Mus musculus Serine hydrolase RBBP9 (Rbbp9)

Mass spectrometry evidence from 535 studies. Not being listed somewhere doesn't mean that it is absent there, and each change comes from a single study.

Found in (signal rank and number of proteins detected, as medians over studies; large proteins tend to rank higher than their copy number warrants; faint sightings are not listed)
  cortical GFP-negative cells: #220 of 4700 (1 study)
  glomeruli: #350 of 9700 (1 study)
  liver sinusoidal endothelial cells: #470 of 6500 (1 study)
  kidney glomerulus: #630 of 8800 (1 study)
  stomach: #640 of 7700 (3 studies, 570 to 1300)
  liver endothelial cells: #490 of 4100 (1 study)
  large intestine: #680 of 7300 (1 study)
  gonadal adipose tissue: #680 of 6400 (1 study)
  lung fibroblasts: #900 of 7100 (1 study)
  nucleus accumbens: #840 of 5400 (1 study)
  nucleus pulposus: #760 of 4300 (1 study)
  microglia: #920 of 6100 (8 studies, middle half 740 to 1300)
  small mesenteric artery: #390 of 1100 (1 study)
  subcutaneous white adipose tissue: #940 of 6100 (3 studies, 740 to 2200)
  orthotopic ovarian tumor: #380 of 930 (1 study)
  kidney: #890 of 5100 (24 studies, middle half 670 to 1100)
  middle cerebral artery: #420 of 1100 (1 study)
  aorta: #680 of 2800 (6 studies, 500 to 990)
  seminal vesicle: #310 of 560 (1 study)
  lung: #1100 of 5700 (18 studies, middle half 750 to 1300)
  pancreas: #1200 of 7000 (3 studies, 1200 to 1300)
  retina: #950 of 4400 (13 studies, middle half 860 to 1000)
  subcutaneous adipose tissue: #1100 of 6200 (2 studies, 580 to 1700)
  cortex: #950 of 4200 (3 studies, 440 to 1200)
  dentate gyrus granule cell layer: #900 of 3700 (1 study)
  ovary: #1300 of 6900 (2 studies, 1000 to 1500)
  kidney (Mus musculus with Mouse kidney parvovirus): #710 of 2100 (1 study)
  glomerulus: #1100 of 5100 (4 studies, 720 to 1500)
  adipose tissue: #1300 of 6500 (1 study)
  astrocytes: #1300 of 6800 (2 studies, 1200 to 1500)
  visceral adipose tissue: #1300 of 6300 (2 studies, 710 to 1900)
  mesangial cells: #960 of 3500 (1 study)
  brain endothelial cells: #1100 of 4300 (5 studies, 890 to 1600)
  embryonic cerebral cortex: #1300 of 6200 (2 studies, 1100 to 1500)
  corpus callosum: #1200 of 5100 (2 studies, 910 to 1600)
  glomerular endothelial cells: #1100 of 4000 (1 study)
  cochlea: #630 of 1300 (1 study)
  spinal cord stem cell cultures: #1200 of 4900 (1 study)
  gonadal white adipocytes: #1600 of 7600 (1 study)
  neural retina: #1400 of 6200 (2 studies, 1200 to 1700)
  cecum: #1200 of 4200 (1 study)
  kidney tubules: #1400 of 6100 (2 studies, 1400 to 1500)
  lens fiber cells: #900 of 2300 (1 study)
  small cell lung cancer cells: #1400 of 5700 (1 study)
  brain: #1300 of 5000 (43 studies, middle half 1100 to 1900)
  urine: #870 of 2000 (1 study)
  podocytes: #1400 of 5500 (2 studies, 1000 to 1800)
  hippocampus: #1300 of 4300 (38 studies, middle half 1000 to 1800)
  aortic root: #980 of 2400 (1 study)
  cerebral cortex: #1400 of 4800 (12 studies, middle half 1200 to 1500)
  peripheral nerve: #1100 of 2900 (1 study)
  brown adipose tissue: #1400 of 4600 (9 studies, middle half 1300 to 1500)
  C2C12 myotubes: #1200 of 3700 (2 studies, 950 to 1500)
  thalamus: #1900 of 8800 (1 study)
  thoracic aorta: #1800 of 7900 (1 study)
  cardiac outflow tract: #1600 of 6200 (1 study)
  striatum: #1500 of 5200 (8 studies, middle half 1300 to 1800)
  small intestine: #1600 of 6000 (2 studies)
  rectus femoris muscle: #1100 of 2700 (1 study)
  hypothalamus: #1500 of 5000 (8 studies, middle half 980 to 2000)
  kidney cortex: #870 of 1700 (1 study)
  liver: #1500 of 5100 (74 studies, middle half 1200 to 1900)
  sublingual gland: #1300 of 3900 (1 study)
  cortico-hippocampal neurons: #1400 of 3800 (1 study)
  hippocampal CA pyramidal cell layer: #1400 of 3800 (1 study)
  epididymal white adipose tissue: #1600 of 5500 (4 studies, 1100 to 2200)
  cerebellum: #1300 of 3600 (11 studies, middle half 990 to 1900)
  sciatic nerve: #1800 of 6400 (5 studies, 1100 to 2400)
  medial prefrontal cortex: #1100 of 2400 (1 study)
  pancreatic ductal adenocarcinoma xenograft (Homo sapiens with Mus musculus): #1200 of 2800 (1 study)
  calvarial osteoblasts: #1600 of 4800 (1 study)
  skin: #1700 of 5400 (2 studies, 1200 to 2200)
  pancreatic islets: #2000 of 7200 (4 studies, 1700 to 2700)
  spinal cord neural stem cells: #1700 of 5400 (1 study)
  heart: #1600 of 4500 (20 studies, middle half 1400 to 1700)
  muscle stem cells: #1800 of 5900 (2 studies, 560 to 3000)
  MIN6 cells: #2200 of 8300 (1 study)
  forebrain: #2100 of 7600 (1 study)
  intestine: #2100 of 7600 (3 studies, 1800 to 3600)
  blood plasma: #1200 of 2400 (1 study)
  skeletal muscle: #1400 of 3700 (10 studies, middle half 1200 to 1800)
  cortical cultures: #1600 of 4200 (1 study)
  Y1 cells: #1400 of 3400 (1 study)
  quadriceps muscle: #1300 of 3100 (3 studies, 1000 to 2200)
  neural progenitor cells: #1700 of 4600 (2 studies, 1400 to 1900)
  sperm: #1500 of 3800 (2 studies, 1300 to 1700)
  prefrontal cortex: #1800 of 5600 (4 studies, 1600 to 3100)
  testis: #1800 of 5500 (8 studies, middle half 1500 to 2600)
  aortic arch: #1100 of 1900 (2 studies, 1000 to 1200)
  right atrium: #1800 of 5500 (1 study)
  neural stem cells: #2000 of 6500 (2 studies, 1800 to 2200)
  left ventricle: #1700 of 4900 (3 studies, 1500 to 2400)
  Hepa 1-6 cells: #1900 of 6100 (2 studies, 1300 to 2600)
  pancreatic epithelial cells: #1900 of 5400 (1 study)
  immortalized bone marrow-derived macrophages: #2000 of 6300 (1 study)
  pluripotent stem cells: #2200 of 7000 (1 study)
  pericytes: #1800 of 5000 (1 study)
  gastrocnemius muscle: #1600 of 3800 (4 studies, 1300 to 2100)
  cortical cultures (Mus musculus with Human alphaherpesvirus 1): #1700 of 4100 (1 study)
  muscle-tendon junction: #1500 of 3400 (1 study)
  peritoneal macrophages: #2200 of 6800 (1 study)
  bone marrow: #2300 of 7600 (2 studies, 1100 to 3500)
  CGR8 cells: #2100 of 6000 (1 study)
  tendon: #1600 of 3600 (1 study)
  left atrium: #2000 of 5500 (1 study)
  retinal progenitor cells: #1900 of 4700 (1 study)
  posterior presomitic mesoderm: #2300 of 7400 (1 study)
  anterior presomitic mesoderm: #2400 of 7500 (1 study)
  spleen: #2200 of 6600 (11 studies, middle half 1500 to 2500)
  prostate: #1500 of 3100 (2 studies, 1400 to 1600)
  somites: #2400 of 7500 (1 study)
  reprogrammed hepatocytes: #1700 of 3800 (1 study)
  skin fibroblasts: #2000 of 5400 (1 study)
  paw skin: #2300 of 6900 (2 studies, 2100 to 2600)
  cardiomyocytes: #2100 of 5800 (2 studies, 2000 to 2300)
  cerebrospinal fluid: #1200 of 1900 (3 studies, 920 to 1200)
  forepaw: #1700 of 3500 (1 study)
  jejunum: #2500 of 7600 (2 studies, 1000 to 4000)
  brainstem: #2000 of 5000 (2 studies, 1900 to 2100)
  colon: #1700 of 3400 (11 studies, middle half 1400 to 1800)
  cortical thymic epithelial cells: #1600 of 2900 (1 study)
  cortical neurons: #2200 of 5500 (7 studies, 1100 to 3300)
  right ventricle: #2100 of 5000 (2 studies, 1900 to 2200)
  superior mesenteric artery: #1400 of 2400 (1 study)
  submandibular gland: #1800 of 3900 (1 study)
  hippocampal neurons: #2500 of 7300 (2 studies, 2100 to 3000)
  heart left ventricle: #1900 of 4200 (3 studies, 1700 to 2000)
  muscle: #1800 of 3500 (2 studies, 1600 to 2000)
  alveolar type 2 cells: #1900 of 3700 (1 study)
  bEnd.3 cells: #2200 of 5300 (2 studies, 2000 to 2500)
  mammary xenograft tumor (Homo sapiens with Mus musculus): #2800 of 8100 (1 study)
  B16 cells: #2300 of 5600 (1 study)
  blood progenitor cells: #2800 of 8300 (1 study)
  iKras PDAC cells: #2300 of 5100 (1 study)
  tenocytes: #2500 of 6200 (1 study)
  circle of Willis: #2100 of 4000 (1 study)
  dorsal root ganglion: #2900 of 7900 (3 studies, 2400 to 3000)
  spinal cord: #1900 of 3400 (4 studies, 1300 to 2300)
  saliva: #1700 of 2700 (1 study)
  hippocampal graft (Homo sapiens with Mus musculus): #2900 of 7600 (1 study)
  diaphragm: #2700 of 6100 (1 study)
  LLC cells: #2500 of 5500 (1 study)
  soleus muscle: #2400 of 4800 (5 studies, 1100 to 2900)
  primary neurons: #3300 of 9200 (1 study)
  spermatogonia: #2700 of 5900 (2 studies, 2200 to 3200)
  lens: #1900 of 3100 (2 studies, 1700 to 2100)
  B16-F10 cells: #3000 of 7400 (1 study)
  frontal cortex: #2600 of 5400 (2 studies, 2200 to 2900)
  proximal colon: #2700 of 5900 (1 study)
  spermatocytes: #2900 of 7000 (1 study)
  distal colon: #2700 of 6000 (1 study)
  lung tumor: #2500 of 5000 (2 studies, 2000 to 3000)
  primary hepatocytes: #2500 of 4900 (2 studies, 2400 to 2600)
  tibialis anterior muscle: #1900 of 3000 (1 study)
  Hoxb8-derived macrophages: #2500 of 5100 (2 studies, 2200 to 2800)
  embryonic fibroblasts: #2800 of 6400 (19 studies, middle half 2000 to 3400)
  olfactory bulb: #2600 of 5200 (2 studies, 2200 to 3000)
  cultured microglia: #3000 of 7000 (1 study)
  back skin: #2200 of 3600 (1 study)
  spleen T cells: #2100 of 3300 (1 study)
  gastric epithelial cells: #2400 of 4400 (1 study)
  IMG microglial cells: #3300 of 8100 (1 study)
  spinal cord macrophages: #3400 of 8400 (1 study)
  C2C12 cells: #2900 of 6100 (2 studies, 2400 to 3400)
  mini-oocytes: #2900 of 6000 (1 study)
  NCU10K cells: #2200 of 3600 (1 study)
  intestinal crypts: #2400 of 4100 (1 study)
  bone marrow-derived macrophages: #3000 of 6300 (6 studies, 1300 to 4400)
  primary myoblasts: #2900 of 6000 (1 study)
  cortical neurons (Mus musculus with West Nile virus): #2600 of 4800 (1 study)
  hepatocytes: #3400 of 7600 (3 studies, 670 to 3800)
  ileum: #3100 of 6100 (1 study)
  embryonic stem cells: #2800 of 5200 (17 studies, middle half 2400 to 3200)
  thymus: #3500 of 7900 (2 studies, 3400 to 3600)
  embryo head: #3400 of 7400 (1 study)
  RAW264.7 cells: #3000 of 5500 (2 studies, 2600 to 3400)
  neocortex: #2900 of 5100 (1 study)
  head: #3100 of 5800 (1 study)
  cultured hippocampal neurons: #2700 of 4400 (1 study)
  hepatoma cells: #3800 of 8600 (1 study)
  NIH-3T3 cells: #2700 of 4300 (3 studies, 1500 to 3400)
  alveolar macrophages: #2700 of 4000 (1 study)
  fibroblasts: #3400 of 6400 (2 studies, 2900 to 3800)
  round spermatids: #3300 of 6100 (2 studies, 2100 to 4600)
  gastruloids: #3100 of 5000 (1 study)
  mast cells: #3600 of 6600 (1 study)
  CD4+ T cells: #3400 of 6100 (3 studies, 3100 to 3900)
  Th17 cells: #3400 of 6000 (1 study)
  cancer-associated fibroblasts: #3300 of 5500 (1 study)
  BV-2 cells: #3600 of 6200 (3 studies, 3600 to 3900)
  colon (Mus musculus with Citrobacter rodentium): #3100 of 4700 (1 study)
  embryo: #3400 of 5400 (2 studies, 3300 to 3500)
  activated splenocytes: #3300 of 5000 (1 study)
  pancreatic cancer cells: #3900 of 7100 (1 study)
  preosteoclasts: #3500 of 5600 (1 study)
  T cells: #3700 of 6100 (3 studies, 2400 to 4700)
  B cells: #3900 of 6800 (2 studies, 3100 to 4800)
  ML-1 cells: #4100 of 7000 (1 study)
  neuroblastoma tumor: #4600 of 8200 (2 studies, 2700 to 6400)
  BMA3.1A7 cells: #3800 of 5500 (1 study)
  cortical astrocytes: #4100 of 6500 (1 study)
  spleen B cells: #3700 of 5300 (1 study)
  colon epithelial cells: #4400 of 7300 (2 studies, 4000 to 4700)
  CD8+ T cells: #4400 of 6900 (4 studies, 1900 to 5300)
  lymph node T cells: #4600 of 7000 (1 study)
  MH22a cells: #4400 of 6300 (1 study)
  intestinal epithelial cells: #4800 of 7300 (1 study)

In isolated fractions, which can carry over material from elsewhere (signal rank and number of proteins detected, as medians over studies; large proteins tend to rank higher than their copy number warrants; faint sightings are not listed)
  kidney, nuclear extract: #340 of 7200 (1 study)
  lung, nuclear extract: #510 of 7400 (1 study)
  hippocampus, cytosol: #620 of 7800 (1 study)
  cerebral cortex, cytosol: #680 of 8200 (1 study)
  brain microvessels, microvascular fragments: #840 of 9100 (1 study)
  gonadal white adipocytes, culture medium: #740 of 6900 (1 study)
  bone marrow, cytoplasm: #990 of 8000 (1 study)
  liver, nuclear extract: #920 of 6500 (1 study)
  dental epithelium, nucleus: #600 of 2000 (1 study)
  cortical neuron neurites, neurites: #980 of 4500 (1 study)
  cerebral cortex, synaptosomes: #1300 of 8100 (1 study)
  cortical neuron soma, soma: #1200 of 5800 (1 study)
  hippocampus, synaptosomes: #1600 of 8100 (1 study)
  liver, cytoplasm: #1600 of 6600 (1 study)
  striatum, synaptosomes: #1800 of 7800 (1 study)

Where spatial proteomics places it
  cytosol: E14TG2a cells
  cytoplasm: liver

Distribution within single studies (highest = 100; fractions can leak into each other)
  kidney 100, lung 32, spleen 23, thymus 20
  microglia 100, BV-2 cells 12, cultured microglia 11
  stomach 100, kidney 87, brain 84, gonadal adipose tissue 83, down to small intestine 30
  fractions of neural stem cells: cytosol 100, whole 35, nucleus 5

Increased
  trametinib plus nintedanib (3 days) vs untreated — secreted proteins in concentrated culture supernatant of mouse 9091 pancreatic cancer cells — 3.3-fold (n=3)
  trametinib plus nintedanib (7 days) vs untreated — secreted proteins in concentrated culture supernatant of mouse 9091 pancreatic cancer cells — 4-fold (n=3)
  mTOR inhibitor (5 days) vs normal E4.5 — single pre-implantation mouse embryos — 1.9-fold (n=4)
  4 weeks vs 1 week of age — brain of C57BL/6J mice — 1.7-fold (n=9)
  96 h vs 0 h — mouse embryonic stem cell-derived gastruloids — 1.6-fold (n=3)
  120 h vs 0 h — mouse embryonic stem cell-derived gastruloids — 1.6-fold (n=3)
  ethanol vs untreated, in wild-type cells — mouse kidney medullary (KM) cells — quantified only in WT EtOH (n=3)
  NPLC0393 vs no NPLC0393, both with CCl4 — liver of male C57BL/6 mice — 1.4-fold (n=3)
  450 mOsm/l medium vs 350 mOsm/l control, both at 37 °C — quiescent primary lung fibroblasts from mice, grown to confluence in culture — 1.4-fold (n=2)
  Neisseria OMVs (50 µg/mL, 24 h) vs PBS — mouse macrophages in culture — 2.1-fold (n=3)
  Ndufs4 knockout vs non-targeting control — allograft tumors of mouse melanoma cells grown in C57BL/6 mice — 1.4-fold (n=4)
  old vs young — back skin of mice — 1.4-fold (n=4)
  4 weeks vs 1 week of age — spleen of C57BL/6J mice — 1.6-fold (n=10)

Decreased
  high-fat diet vs normal chow diet — aorta arch of adult male Ldlr-/- mice — 1.5-fold (n=5)
  angiotensin II infusion vs saline — aorta segments of adult male Ldlr-/- mice — 1.6-fold (n=48)
  high-fat diet vs regular chow diet, 6 months — aorta of Ldlr-deficient mice — 1.9-fold (n=4)
  LPS + IL-4 stimulation vs naive — primary B cells from mouse lymph nodes, activated in culture — 4.6-fold (n=3)
  activated vs naive — primary B cells from mouse lymph nodes — 3.4-fold (n=3)
  LPS and IL-4 (24 h) vs naive — CD19+ B cells sorted from lymph nodes of adult C57BL/6 mice — 2-fold (n=3)
  anti-CD40 + IL-4 (40 h) vs naive — B cells purified from lymph nodes of adult C57BL/6 mice — 4.2-fold (n=3)
  anti-IgM (40 h) vs naive — B cells purified from lymph nodes of adult C57BL/6 mice — 3.3-fold (n=3)
  anti-IgM + anti-CD40 (40 h) vs naive — B cells purified from lymph nodes of adult C57BL/6 mice — 3.7-fold (n=3)
  anti-IgM + anti-CD40 + IL-4 (40 h) vs naive — B cells purified from lymph nodes of adult C57BL/6 mice — 5.9-fold (n=3)
  anti-IgM + IL-4 (40 h) vs naive — B cells purified from lymph nodes of adult C57BL/6 mice — 4.5-fold (n=3)
  Ant2 knockout vs wild type — CD8 T cells from spleen of mice — quantified only in Wild type (n=5)
  CD3/CD28 stimulation for 48 h vs not stimulated, Foxk1 knockout — CD8+ T cells from wild-type mice — 2.5-fold (n=4)
  CYLD-deficient vs wild-type, day 3 of reprogramming — mouse embryonic fibroblasts and early iPSC colonies during reprogramming with Yamanaka factors — 1.6-fold (n=3)
  day 3 vs day 0 of reprogramming, CYLD-deficient — mouse embryonic fibroblasts and early iPSC colonies during reprogramming with Yamanaka factors — 2.1-fold (n=3)
  2iL to serum/LIF for 1 day vs 2iL — mouse E14Tg2a embryonic stem cells — 2-fold (n=3)
  2iL to serum/LIF for 3 days vs 2iL — mouse E14Tg2a embryonic stem cells — 1.7-fold (n=3)
  epiblast-like cells (48 h differentiation) vs naive embryonic stem cells, both wild type — epiblast-like cells differentiated for 48 h from mouse J1 embryonic stem cells vs naive mouse J1 embryonic stem cells cultured in 2i/LIF — 1.9-fold (n=3)
  COX10 knockout vs wild type — gastrocnemius muscle of adult male mice — 1.6-fold (n=3)
  Pam3CSK4 (100 ng/mL, 6 h) vs untreated — immortalized bone-marrow-derived macrophages from mice — 2.8-fold (n=3)
  extracellular Kdo2-lipid A (1 ng/mL, 24 h) vs untreated — immortalized bone-marrow-derived macrophages from mice — 2.7-fold (n=3)
  transfected Kdo2-lipid A (1 ng/mL, 24 h) vs untreated — immortalized bone-marrow-derived macrophages from mice — 2.3-fold (n=3)
  Pam3CSK4 priming then transfected lipid IVa vs untreated — immortalized bone-marrow-derived macrophages from mice — 4.1-fold (n=3)
  wild-type Citrobacter rodentium infection vs uninfected — intestinal epithelial cells isolated from the colon of mice — 2.5-fold (n=2)
  CCl4 vs olive oil control — liver of male C57BL/6 mice — 1.4-fold (n=3)
  liver-specific Lonp1 knockout vs wild type — liver of mice — 1.9-fold (n=3)
  bleomycin vs saline, in Vcan heterozygous mice — lung tissue of mice — 2-fold (n=3)
  valinomycin vs vehicle — mouse NIH-3T3 fibroblasts — 1.5-fold (n=3)
  valinomycin with oleic acid vs valinomycin alone — mouse NIH-3T3 fibroblasts — 3.3-fold (n=3)
  zygotene vs leptotene spermatocytes — sorted male germ cells from mouse testis — 1.5-fold (n=3)

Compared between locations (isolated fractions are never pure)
  dentate gyrus granule cells vs CA pyramidal cells — Mus musculus — 1.9-fold higher (n=2)
  kidney vs liver, ZT4 — Mus musculus nuclear extract — 3.1-fold higher (n=3)
  kidney vs liver, ZT7 — Mus musculus nuclear extract — 2.6-fold higher (n=3)
  kidney vs liver, ZT10 — Mus musculus nuclear extract — 2.3-fold higher (n=3)
  left atrium vs left ventricle — heart tissue of mice — 1.6-fold higher (n=3)
  lung vs kidney — Mus musculus — 3.6-fold lower (n=3)
  lung vs liver, ZT7 — Mus musculus nuclear extract — 1.7-fold higher (n=3)
  nucleus vs cytosol — mouse neural stem cells — 9-fold lower (n=4)
  pDC vs cDC1 — Mus musculus — quantified only in pDC (n=4)
  pDC vs cDC2 — Mus musculus — 2.2-fold higher (n=4)
  right atrium vs right ventricle — heart tissue of mice — 1.6-fold higher (n=3)